# Caenorhabditis elegans CELE_Y105E8A.3 Proton-coupled zinc antiporter SLC30A5

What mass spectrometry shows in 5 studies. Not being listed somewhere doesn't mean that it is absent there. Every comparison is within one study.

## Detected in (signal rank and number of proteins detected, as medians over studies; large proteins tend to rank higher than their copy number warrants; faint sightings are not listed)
* young adult [no. 2900 of 5400 (1 study)]
* whole organism [no. 2500 of 3800 (1 study)]
* whole body [no. 3200 of 5100 (2 studies, 2900 to 3500)]

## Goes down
* whole L1 larvae of Caenorhabditis elegans (wild type N2); UV-B (60 mJ/cm2, 6 h) vs mock treatment: 1.8-fold (n=5)
* whole L1 larvae of Caenorhabditis elegans lin-52(n771) mutants; UV-B (60 mJ/cm2, 6 h) vs mock treatment: 1.7-fold (n=5)